Title: TG 16:0_37:1

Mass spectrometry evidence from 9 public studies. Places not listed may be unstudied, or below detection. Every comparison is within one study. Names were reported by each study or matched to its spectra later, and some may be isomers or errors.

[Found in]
blood plasma (Homo sapiens) — 3 studies
blood serum (Homo sapiens) — 1 study
umbilical cord blood plasma (Homo sapiens) — 1 study
MCF-7 cells (Homo sapiens) — 1 study
T-47D cells (Homo sapiens) — 1 study
A549 cells (Homo sapiens) — 1 study
bone marrow-derived macrophages (Mus musculus) — 1 study
liver (Mus musculus) — 1 study

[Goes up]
acetylated LDL preload vs untreated [bone marrow-derived macrophages from male C57BL/6J mice]: 4.8x (n=4)
TLR2 ligand (48 h) vs untreated [bone marrow-derived macrophages from male C57BL/6J mice]: 2.3x (n=4)
TLR3 ligand (48 h) vs untreated [bone marrow-derived macrophages from male C57BL/6J mice]: 19x (n=4)
TLR4 ligand (48 h) vs untreated [bone marrow-derived macrophages from male C57BL/6J mice]: 31x (n=4); this study has 6 more such comparisons
TLR3 ligand (24 h) vs untreated [bone marrow-derived macrophages differentiated in culture from C57BL/6J mice]: 2.5x (n=4)
TLR4 ligand (24 h) vs untreated [bone marrow-derived macrophages differentiated in culture from C57BL/6J mice]: 2.9x (n=4)
TLR2 ligand (48 h) vs untreated [bone marrow-derived macrophages differentiated in culture from C57BL/6J mice]: 3.2x (n=4)
TLR3 ligand (48 h) vs untreated [bone marrow-derived macrophages differentiated in culture from C57BL/6J mice]: 11x (n=4); this study has 3 more such comparisons
TLR2 ligand (48 h) vs untreated, wild type [bone marrow-derived macrophages from C57BL/6J mice]: 3.3x (n=4)
TLR3 ligand (48 h) vs untreated, wild type [bone marrow-derived macrophages from C57BL/6J mice]: 8.6x (n=3)
TLR4 ligand (48 h) vs untreated, wild type [bone marrow-derived macrophages from C57BL/6J mice]: 15x (n=4)
TLR2 ligand (48 h) vs untreated, TRIF knockout [bone marrow-derived macrophages from C57BL/6J mice]: 3.1x (n=4); this study has 2 more such comparisons
TLR2 ligand (48 h) vs untreated [bone marrow-derived macrophages from C57BL/6J mice]: 4.3x (n=4)
TLR3 ligand (48 h) vs untreated [bone marrow-derived macrophages from C57BL/6J mice]: 25x (n=4)
TLR4 ligand (48 h) vs untreated [bone marrow-derived macrophages from C57BL/6J mice]: 22x (n=4)
TLR7 ligand (48 h) vs untreated [bone marrow-derived macrophages from C57BL/6J mice]: 20x (n=4); this study has 2 more such comparisons
interferon-beta vs untreated [bone marrow-derived macrophages from C57BL/6J mice, wild-type]: 1.7x (n=4)
interferon-gamma vs untreated [bone marrow-derived macrophages from C57BL/6J mice, wild-type]: 2.5x (n=4)
TLR3 ligand vs untreated [bone marrow-derived macrophages from C57BL/6J mice, wild-type]: 9.4x (n=4)
TLR4 ligand vs untreated [bone marrow-derived macrophages from C57BL/6J mice, wild-type]: 9.8x (n=4); this study has 4 more such comparisons
giredestrant (1 nM, 7 days) vs DMSO [human MCF-7 breast cancer cells]: 1.5x (n=4)
palbociclib (200 nM, 7 days) vs DMSO [human MCF-7 breast cancer cells]: 1.8x (n=4)
giredestrant plus palbociclib (7 days) vs DMSO [human MCF-7 breast cancer cells]: 3.9x (n=4)

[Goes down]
giredestrant (1 nM, 7 days) vs DMSO [human T-47D breast cancer cells]: 1.5x (n=4)
giredestrant plus palbociclib (7 days) vs DMSO [human T-47D breast cancer cells]: 2.7x (n=4)